PP_4983 (Flavin-containing monamine oxidase family protein), Pseudomonas putida

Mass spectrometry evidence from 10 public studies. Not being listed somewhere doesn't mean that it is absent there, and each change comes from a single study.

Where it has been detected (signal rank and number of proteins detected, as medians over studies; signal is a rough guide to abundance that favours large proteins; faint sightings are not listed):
* cultured cells  no. 1100 of 2000 (9 studies, middle half 950 to 1100)

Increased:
* acetate vs glucose as carbon source — Pseudomonas putida KT2440 wild-type strain cultures — 1.9x (n=3)

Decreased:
* 24 h vs 8 h in tubes — Pseudomonas putida KT2440 engineered strain 2595 — quantified only in tube 8 h (n=3)
* 48 h vs 8 h in tubes — Pseudomonas putida KT2440 engineered strain 2595 — quantified only in tube 8 h (n=3)
* CRISPRi PP_0368+PP_0751+PP_0812 vs control strain — Pseudomonas putida KT2440 CRISPRi strains engineered for isoprenol production — 2x (n=3)
* CRISPRi PP_0368+PP_0812+PP_4189 vs control strain — Pseudomonas putida KT2440 CRISPRi strains engineered for isoprenol production — 1.5x (n=3)
* CRISPRi PP_0812+PP_2136 vs control strain — Pseudomonas putida KT2440 CRISPRi strains engineered for isoprenol production — 2.5x (n=3)